# Anoctamin (ANO6), Equus caballus

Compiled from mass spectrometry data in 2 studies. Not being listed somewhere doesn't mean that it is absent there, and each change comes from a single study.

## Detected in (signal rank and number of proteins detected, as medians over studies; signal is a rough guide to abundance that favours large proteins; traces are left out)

  superficial digital flexor tendon	no. 1900 of 4600 (1 study)
  myofibroblasts	no. 1700 of 3200 (1 study)
  common digital extensor tendon	no. 1900 of 3800 (1 study)
  deep digital flexor tendon	no. 2000 of 3900 (1 study)